# Escherichia coli N-acetylneuraminate anomerase NanQ (nanQ)

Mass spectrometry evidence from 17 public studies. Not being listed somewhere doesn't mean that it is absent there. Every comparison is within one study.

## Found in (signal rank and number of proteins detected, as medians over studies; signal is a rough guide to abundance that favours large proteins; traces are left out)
cultured cells (Escherichia coli with Escherichia phage hildybeyeler): rank 1200 of 2400 (1 study)
cultured cells: rank 1100 of 1900 (13 studies, middle half 900 to 1200)
biofilm: rank 1300 of 2400 (1 study)
cultured cells (Escherichia coli with Escherichia virus T7): rank 1500 of 2700 (1 study)

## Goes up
Escherichia coli BW25113 total proteome | combined ettA, uup, yheS and ybiT deletion vs wild type | 2-fold (n=2)

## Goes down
Escherichia coli K-12 cells growing in LB | 90 min outgrowth vs stationary phase (0 min) | quantified only in 0 min (n=2)
Escherichia coli ATCC 25922 grown to early stationary phase in Mueller-Hinton broth | nitroxoline-resistant mutant M7 vs wild type | 3-fold (n=4)
Escherichia coli BW25113 cells grown anaerobically in LB with nitrate | tusA deletion vs wild type | 1.9-fold (n=3)
Escherichia coli BW25113 cells grown in Mueller Hinton broth, exponential phase | tolC ybjP double deletion vs wild type, exponential phase | 2.1-fold (n=3)